Title: caprin1b (Caprin-1b isoform X2), Danio rerio

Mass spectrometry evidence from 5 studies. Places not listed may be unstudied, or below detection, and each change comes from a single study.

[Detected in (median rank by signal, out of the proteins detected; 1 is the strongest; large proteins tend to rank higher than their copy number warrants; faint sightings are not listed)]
PAC2 cells  no. 120 of 6400 (1 study)
endothelial cells  no. 1200 of 2000 (1 study)
liver  no. 2100 of 5200 (1 study)
larval trunk  no. 2300 of 5700 (1 study)
atrium  no. 3600 of 5300 (1 study)

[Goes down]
zebrafish PAC2 embryonic cell line cultured cells; day 14 (stationary phase) vs day 8 (exponential phase): 1.7-fold (n=4)
zebrafish PAC2 embryonic cell line cultured cells; day 28 (late stationary phase) vs day 4 (early exponential phase): 2-fold (n=3)
zebrafish PAC2 embryonic cell line cultured cells; day 18 (early stationary phase) vs day 7 (mid-exponential phase): 2.1-fold (n=3)